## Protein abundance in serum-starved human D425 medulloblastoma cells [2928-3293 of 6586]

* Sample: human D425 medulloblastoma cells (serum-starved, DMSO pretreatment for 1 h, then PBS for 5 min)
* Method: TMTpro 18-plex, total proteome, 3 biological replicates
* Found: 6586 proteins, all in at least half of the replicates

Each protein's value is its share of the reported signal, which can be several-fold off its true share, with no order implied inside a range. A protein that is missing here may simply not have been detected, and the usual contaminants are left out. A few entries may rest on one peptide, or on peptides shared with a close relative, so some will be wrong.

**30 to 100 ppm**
AAMDC (Mth938 domain-containing protein); ABCA3 (Phospholipid-transporting ATPase ABCA3); ABHD16A (Phosphatidylserine lipase ABHD16A); ABRAXAS2 (BRISC complex subunit Abraxas 2); ACTR10 (Actin-related protein 10); ADAM17 (Disintegrin and metalloproteinase domain-containing protein 17); AFDN (Afadin); AGAP3 (Arf-GAP with GTPase, ANK repeat and PH domain-containing protein 3); ALCAM (CD166 antigen); ALDH5A1 (Succinate-semialdehyde dehydrogenase, mitochondrial).
ALG1 (Chitobiosyldiphosphodolichol beta-mannosyltransferase); ALKBH5 (RNA demethylase ALKBH5); ANKS1A (Ankyrin repeat and SAM domain-containing protein 1A); ANLN (Anillin); AP2A2 (AP-2 complex subunit alpha-2); APP (Amyloid-beta precursor protein); ARAF (Serine/threonine-protein kinase A-Raf); ARHGAP5 (Rho GTPase-activating protein 5); ARL1 (ADP-ribosylation factor-like protein 1); ARMH3 (Armadillo-like helical domain-containing protein 3).
ARPP19 (cAMP-regulated phosphoprotein 19); ATE1 (Arginyl-tRNA--protein transferase 1); ATF7IP (Activating transcription factor 7-interacting protein 1); ATP13A3 (Polyamine-transporting ATPase 13A3); ATP5MJ (ATP synthase F(0) complex subunit j, mitochondrial); ATP6V0D1 (V-type proton ATPase subunit d 1); ATP8A1 (Phospholipid-transporting ATPase IA); BABAM1 (BRISC and BRCA1-A complex member 1); BAG2 (BAG family molecular chaperone regulator 2); BAZ2B (Bromodomain adjacent to zinc finger domain protein 2B).
BET1L (BET1-like protein); BLTP3B (Bridge-like lipid transfer protein family member 3B); BLVRB (Flavin reductase (NADPH)); BTBD8 (BTB/POZ domain-containing protein 8); BUD31 (Protein BUD31 homolog); C19orf53 (Leydig cell tumor 10 kDa protein homolog); C1orf122 (Uncharacterized protein C1orf122); C8orf33 (UPF0488 protein C8orf33); CACNA2D1 (Voltage-dependent calcium channel subunit alpha-2/delta-1); CACTIN (Splicing factor Cactin).
CAMSAP2 (Calmodulin-regulated spectrin-associated protein 2); CAMSAP3 (Calmodulin-regulated spectrin-associated protein 3); CBX8 (Chromobox protein homolog 8); CCDC12 (Coiled-coil domain-containing protein 12); CCDC50 (Coiled-coil domain-containing protein 50); CDC123 (Translation initiation factor eIF2 assembly protein); CDC42BPA (Serine/threonine-protein kinase MRCK alpha); CDK5RAP2 (CDK5 regulatory subunit-associated protein 2); CENPE (Centromere-associated protein E); CEP97 (Centrosomal protein of 97 kDa).
CERS6 (Ceramide synthase 6); CHD2 (Chromodomain-helicase-DNA-binding protein 2); CHEK2 (Serine/threonine-protein kinase Chk2); CHN2 (Beta-chimaerin); CISD2 (CDGSH iron-sulfur domain-containing protein 2); CLASRP (CLK4-associating serine/arginine rich protein); CLYBL (Citramalyl-CoA lyase, mitochondrial); CMC2 (COX assembly mitochondrial protein 2 homolog); CNNM3 (Metal transporter CNNM3); COG2 (Conserved oligomeric Golgi complex subunit 2).
COG6 (Conserved oligomeric Golgi complex subunit 6); COPS8 (COP9 signalosome complex subunit 8); COQ7 (NADPH-dependent 3-demethoxyubiquinone 3-hydroxylase, mitochondrial); COQ8A (Atypical kinase COQ8A, mitochondrial); CORO2A (Coronin-2A); COX17 (Cytochrome c oxidase copper chaperone); COX7A2 (Cytochrome c oxidase subunit 7A2, mitochondrial); CPOX (Oxygen-dependent coproporphyrinogen-III oxidase, mitochondrial); CRACD (Capping protein-inhibiting regulator of actin dynamics); CRTAP (Cartilage-associated protein).
CT45A3 (Cancer/testis antigen family 45 member A3); CTSC (Dipeptidyl peptidase 1); CTSV (Cathepsin L2); CTU2 (Cytoplasmic tRNA 2-thiolation protein 2); CUTC (Copper homeostasis protein cutC homolog); DCTN4 (Dynactin subunit 4); DDX49 (Probable ATP-dependent RNA helicase DDX49); DHCR24 (Delta(24)-sterol reductase); DNAJB6 (DnaJ homolog subfamily B member 6); DNAJC17 (DnaJ homolog subfamily C member 17).
DPH2 (2-(3-amino-3-carboxypropyl)histidine synthase subunit 2); DPM3 (Dolichol-phosphate mannosyltransferase subunit 3); DPYSL3 (Dihydropyrimidinase-related protein 3); DR1 (Protein Dr1); EAF1 (ELL-associated factor 1); ECHDC3 (Enoyl-CoA hydratase domain-containing protein 3, mitochondrial); EDC3 (Enhancer of mRNA-decapping protein 3); EIF2AK2 (Interferon-induced, double-stranded RNA-activated protein kinase); ELP2 (Elongator complex protein 2); ELP3 (Elongator complex protein 3).
EMP2 (Epithelial membrane protein 2); EPHA2 (Ephrin type-A receptor 2); EPHX1 (Epoxide hydrolase 1); EPN1 (Epsin-1); EPS8 (Epidermal growth factor receptor kinase substrate 8); ERCC3 (General transcription and DNA repair factor IIH helicase/translocase subunit XPB); ERN1 (Serine/threonine-protein kinase/endoribonuclease IRE1); ETNK1 (Ethanolamine kinase 1); EXOC5 (Exocyst complex component 5); EXOC7 (Exocyst complex component 7).
EXOSC2 (Exosome complex component RRP4); EXOSC8 (Exosome complex component RRP43); EZH2 (Histone-lysine N-methyltransferase EZH2); FADS1 (Acyl-CoA (8-3)-desaturase); FADS2 (Acyl-CoA 6-desaturase); FAM114A2 (Protein FAM114A2); FAM98A (Protein FAM98A); FBXO3 (F-box only protein 3); FGD4 (FYVE, RhoGEF and PH domain-containing protein 4); FKBPL (FK506-binding protein-like).
FRG1 (Protein FRG1); FUNDC2 (FUN14 domain-containing protein 2); GABARAP (Gamma-aminobutyric acid receptor-associated protein); GAGE6 (G antigen 6); GAMT (Guanidinoacetate N-methyltransferase); GCLM (Glutamate--cysteine ligase regulatory subunit); GEMIN4 (Gem-associated protein 4); GHITM (Growth hormone-inducible transmembrane protein); GID8 (Glucose-induced degradation protein 8 homolog); GINS2 (DNA replication complex GINS protein PSF2).
GINS3 (DNA replication complex GINS protein PSF3); GLCE (D-glucuronyl C5-epimerase); GLRX5 (Glutaredoxin-related protein 5, mitochondrial); GMPR2 (GMP reductase 2); GNA13 (Guanine nucleotide-binding protein subunit alpha-13); GNAI2 (Guanine nucleotide-binding protein G(i) subunit alpha-2); GNB1 (Guanine nucleotide-binding protein G(I)/G(S)/G(T) subunit beta-1); GNPDA1 (Glucosamine-6-phosphate deaminase 1); GOLM1 (Golgi membrane protein 1); GOLT1B (Vesicle transport protein GOT1B).
GPATCH11 (G patch domain-containing protein 11); GSTM1 (Glutathione S-transferase Mu 1); GTPBP10 (GTP-binding protein 10); HARS2 (Histidine--tRNA ligase, mitochondrial); HAUS3 (HAUS augmin-like complex subunit 3); HAUS6 (HAUS augmin-like complex subunit 6); HDAC3 (Histone deacetylase 3); HDAC5 (Histone deacetylase 5); HDHD2 (Haloacid dehalogenase-like hydrolase domain-containing protein 2); HECTD3 (E3 ubiquitin-protein ligase HECTD3).
HLCS (Biotin--protein ligase); HMG20A (High mobility group protein 20A); HMMR (Hyaluronan mediated motility receptor); HTRA2 (Serine protease HTRA2, mitochondrial); IGBP1 (Immunoglobulin-binding protein 1); IGF1R (Insulin-like growth factor 1 receptor); IGSF3 (Immunoglobulin superfamily member 3); IMP4 (U3 small nucleolar ribonucleoprotein protein IMP4); INTS12 (Integrator complex subunit 12); INTS6 (Integrator complex subunit 6).
IQSEC1 (IQ motif and SEC7 domain-containing protein 1); IRF2BP1 (Interferon regulatory factor 2-binding protein 1); ITGAV (Integrin alpha-V); ITPK1 (Inositol-tetrakisphosphate 1-kinase); JSRP1 (Junctional sarcoplasmic reticulum protein 1); KDM5C (Lysine-specific demethylase 5C); KIF3A (Kinesin-like protein KIF3A); KLHDC4 (Kelch domain-containing protein 4); KNSTRN (Small kinetochore-associated protein); KRT18 (Keratin, type I cytoskeletal 18).
LAMTOR2 (Ragulator complex protein LAMTOR2); LLGL2 (LLGL scribble cell polarity complex component 2); LPP (Lipoma-preferred partner); LRRC1 (Leucine-rich repeat-containing protein 1); LRSAM1 (E3 ubiquitin-protein ligase LRSAM1); LSM3 (U6 snRNA-associated Sm-like protein LSm3); LTN1 (E3 ubiquitin-protein ligase listerin); MAB21L1 (Putative nucleotidyltransferase MAB21L1); MAEA (E3 ubiquitin-protein transferase MAEA); MAGEA8 (Melanoma-associated antigen 8).
MAP7D3 (MAP7 domain-containing protein 3); MAP9 (Microtubule-associated protein 9); MAPK14 (Mitogen-activated protein kinase 14); MARK3 (MAP/microtubule affinity-regulating kinase 3); MAVS (Mitochondrial antiviral-signaling protein); MDP1 (Magnesium-dependent phosphatase 1); MEAK7 (MTOR-associated protein MEAK7); MED15 (Mediator of RNA polymerase II transcription subunit 15); MED17 (Mediator of RNA polymerase II transcription subunit 17); MED23 (Mediator of RNA polymerase II transcription subunit 23).
MELTF (Melanotransferrin); METTL1 (tRNA (guanine-N(7)-)-methyltransferase); MMAB (Corrinoid adenosyltransferase MMAB); MORF4L1 (Mortality factor 4-like protein 1); MOSPD2 (Motile sperm domain-containing protein 2); MPP1 (55 kDa erythrocyte membrane protein); MRPL2 (Large ribosomal subunit protein uL2m); MRPL27 (Large ribosomal subunit protein bL27m); MRPL4 (Large ribosomal subunit protein uL4m); MRPL40 (Large ribosomal subunit protein mL40).
MRPL42 (Large ribosomal subunit protein mL42); MRPL46 (Large ribosomal subunit protein mL46); MRPL51 (Large ribosomal subunit protein mL51); MRPS7 (Small ribosomal subunit protein uS7m); MRRF (Ribosome-recycling factor, mitochondrial); MTCH1 (Mitochondrial carrier homolog 1); MVD (Diphosphomevalonate decarboxylase); N4BP1 (NEDD4-binding protein 1); NCEH1 (Neutral cholesterol ester hydrolase 1); NDN (Necdin).
NDUFAF1 (Complex I intermediate-associated protein 30, mitochondrial); NDUFS3 (NADH dehydrogenase [ubiquinone] iron-sulfur protein 3, mitochondrial); NDUFS6 (NADH dehydrogenase [ubiquinone] iron-sulfur protein 6, mitochondrial); NDUFV3 (NADH dehydrogenase [ubiquinone] flavoprotein 3, mitochondrial); NECAP1 (Adaptin ear-binding coat-associated protein 1); NENF (Neudesin); NFXL1 (NF-X1-type zinc finger protein NFXL1); NHLRC2 (NHL repeat-containing protein 2); NOA1 (Nitric oxide-associated protein 1); NOP53 (Ribosome biogenesis protein NOP53).
NOPCHAP1 (NOP protein chaperone 1); NOTCH2 (Neurogenic locus notch homolog protein 2); NPTN (Neuroplastin); NQO1 (NAD(P)H dehydrogenase [quinone] 1); NR2F6 (Nuclear receptor subfamily 2 group F member 6); NSD3 (Histone-lysine N-methyltransferase NSD3); NUDCD2 (NudC domain-containing protein 2); NUDT11 (Diphosphoinositol polyphosphate phosphohydrolase 3-beta); NUDT4 (Diphosphoinositol polyphosphate phosphohydrolase 2); NUDT7 (Peroxisomal coenzyme A diphosphatase NUDT7).
NUF2 (Kinetochore protein Nuf2); NUP42 (Nucleoporin NUP42); NVL (Nuclear valosin-containing protein-like); OGFOD1 (Prolyl 3-hydroxylase OGFOD1); OS9 (Protein OS-9); OTUD4 (OTU domain-containing protein 4); OTULIN (Ubiquitin thioesterase otulin); P3H1 (Prolyl 3-hydroxylase 1); P4HA2 (Prolyl 4-hydroxylase subunit alpha-2); PAK1 (Serine/threonine-protein kinase PAK 1).
PALD1 (Paladin); PAXBP1 (PAX3- and PAX7-binding protein 1); PCID2 (PCI domain-containing protein 2); PCYT1A (Choline-phosphate cytidylyltransferase A); PDE6C (Cone cGMP-specific 3',5'-cyclic phosphodiesterase subunit alpha'); PDPR (Pyruvate dehydrogenase phosphatase regulatory subunit, mitochondrial); PEX19 (Peroxisomal biogenesis factor 19); PHAX (Phosphorylated adapter RNA export protein); PHF10 (PHD finger protein 10); PHKA1 (Phosphorylase b kinase regulatory subunit alpha, skeletal muscle isoform).
PHKG2 (Phosphorylase b kinase gamma catalytic chain, liver/testis isoform); PHYHD1 (Phytanoyl-CoA dioxygenase domain-containing protein 1); PIH1D1 (PIH1 domain-containing protein 1); PIK3R4 (Phosphoinositide 3-kinase regulatory subunit 4); PIP5K1A (Phosphatidylinositol 4-phosphate 5-kinase type-1 alpha); PLBD2 (Putative phospholipase B-like 2); PLXNA1 (Plexin-A1); PNKP (Bifunctional polynucleotide phosphatase/kinase); POGLUT2 (Protein O-glucosyltransferase 2); POLE3 (DNA polymerase epsilon subunit 3).
POLR2D (DNA-directed RNA polymerase II subunit RPB4); PPOX (Protoporphyrinogen oxidase); PPP2CB (Serine/threonine-protein phosphatase 2A catalytic subunit beta isoform); PPP6C (Serine/threonine-protein phosphatase 6 catalytic subunit); PRCC (Proline-rich protein PRCC); PREB (Guanine nucleotide-exchange factor SEC12); PRSS21 (Testisin); PSME2 (Proteasome activator complex subunit 2); PTBP3 (Polypyrimidine tract-binding protein 3); PTGR1 (Prostaglandin reductase 1).
PTRH2 (Peptidyl-tRNA hydrolase 2, mitochondrial); PUS3 (tRNA pseudouridine(38/39) synthase); QDPR (Dihydropteridine reductase); RAB1A (Ras-related protein Rab-1A); RAB21 (Ras-related protein Rab-21); RABL3 (Rab-like protein 3); RAD23A (UV excision repair protein RAD23 homolog A); RASAL2 (Ras GTPase-activating protein nGAP); RB1CC1 (RB1-inducible coiled-coil protein 1); RBM27 (RNA-binding protein 27).
RDH11 (Retinol dehydrogenase 11); RHOT1 (Mitochondrial Rho GTPase 1); RIC8A (Chaperone Ric-8A); RING1 (E3 ubiquitin-protein ligase RING1); RIOX2 (Ribosomal oxygenase 2); RNASEH2C (Ribonuclease H2 subunit C); ROBO1 (Roundabout homolog 1); RPA3 (Replication protein A 14 kDa subunit); RPL36AL (Ribosomal protein eL42-like); RPS19BP1 (Active regulator of SIRT1).
RRP36 (Ribosomal RNA processing protein 36 homolog); RSBN1 (Lysine-specific demethylase 9); RSL24D1 (Probable ribosome biogenesis protein RLP24); RUFY3 (Protein RUFY3); RWDD1 (RWD domain-containing protein 1); S100A16 (Protein S100-A16); SCAF1 (Splicing factor, arginine/serine-rich 19); SCAMP4 (Secretory carrier-associated membrane protein 4); SCLY (Selenocysteine lyase); SCO2 (Protein SCO2 homolog, mitochondrial).
SCYL1 (N-terminal kinase-like protein); SCYL2 (SCY1-like protein 2); SDF2 (Stromal cell-derived factor 2); SEC11A (Signal peptidase complex catalytic subunit SEC11A); SENP3 (Sentrin-specific protease 3); SETD7 (Histone-lysine N-methyltransferase SETD7); SH3GL2 (Endophilin-A1); SHC1 (SHC-transforming protein 1); SHMT1 (Serine hydroxymethyltransferase, cytosolic); SHROOM2 (Protein Shroom2).
SHROOM3 (Protein Shroom3); SIRT1 (NAD-dependent protein deacetylase sirtuin-1); SLC27A4 (Long-chain fatty acid transport protein 4); SLC39A10 (Zinc transporter ZIP10); SLMAP (Sarcolemmal membrane-associated protein); SMIM20 (Small integral membrane protein 20); SNTB2 (Beta-2-syntrophin); SNX4 (Sorting nexin-4); SPAG7 (Sperm-associated antigen 7); SPAST (Spastin).
SPCS1 (Signal peptidase complex subunit 1); SPECC1L (Cytospin-A); SPTLC1 (Serine palmitoyltransferase 1); SUN1 (SUN domain-containing protein 1); TAF6 (Transcription initiation factor TFIID subunit 6); TASOR2 (Protein TASOR 2); TBC1D23 (TBC1 domain family member 23); TBK1 (Serine/threonine-protein kinase TBK1); TDP2 (Tyrosyl-DNA phosphodiesterase 2); TELO2 (Telomere length regulation protein TEL2 homolog).
TIMELESS (Protein timeless homolog); TMED5 (Transmembrane emp24 domain-containing protein 5); TMEM205 (Transmembrane protein 205); TMEM214 (Transmembrane protein 214); TMEM41B (Transmembrane protein 41B); TOM1 (Target of Myb1 membrane trafficking protein); TOMM40 (Mitochondrial import receptor subunit TOM40 homolog); TOMM5 (Mitochondrial import receptor subunit TOM5 homolog); TPD52 (Tumor protein D52); TRAPPC13 (Trafficking protein particle complex subunit 13).
TRIAP1 (TP53-regulated inhibitor of apoptosis 1); TRIP11 (Thyroid receptor-interacting protein 11); TRIP4 (Activating signal cointegrator 1); TRMT2A (tRNA (uracil-5-)-methyltransferase homolog A); TTC4 (Tetratricopeptide repeat protein 4); TTC7B (Tetratricopeptide repeat protein 7B); TXNRD2 (Thioredoxin reductase 2, mitochondrial); UBA5 (Ubiquitin-like modifier-activating enzyme 5); UBE2Q1 (Ubiquitin-conjugating enzyme E2 Q1); UBE2R2 (Ubiquitin-conjugating enzyme E2 R2).
UBE2T (Ubiquitin-conjugating enzyme E2 T); UBLCP1 (Ubiquitin-like domain-containing CTD phosphatase 1); UFD1 (Ubiquitin recognition factor in ER-associated degradation protein 1); UIMC1 (BRCA1-A complex subunit RAP80); UNC13B (Protein unc-13 homolog B); UQCC6 (Ubiquinol-cytochrome c reductase complex assembly factor 6); URB2 (Unhealthy ribosome biogenesis protein 2 homolog); URI1 (Unconventional prefoldin RPB5 interactor 1); USP16 (Ubiquitin carboxyl-terminal hydrolase 16); USP22 (Ubiquitin carboxyl-terminal hydrolase 22).
USP28 (Ubiquitin carboxyl-terminal hydrolase 28); VPS11 (Vacuolar protein sorting-associated protein 11 homolog); VPS33A (Vacuolar protein sorting-associated protein 33A); WDR26 (WD repeat-containing protein 26); WDR4 (tRNA (guanine-N(7)-)-methyltransferase non-catalytic subunit WDR4); WDR48 (WD repeat-containing protein 48); WDR6 (tRNA (34-2'-O)-methyltransferase regulator WDR6); XPC (DNA repair protein complementing XP-C cells); XPO4 (Exportin-4); ZC3HAV1L (Zinc finger CCCH-type antiviral protein 1-like).
ZC3HC1 (Zinc finger C3HC-type protein 1); ZKSCAN8 (Zinc finger protein with KRAB and SCAN domains 8); ZNF318 (Zinc finger protein 318); ZNF800 (Zinc finger protein 800); ZNF845 (Zinc finger protein 845); ZYX (Zyxin).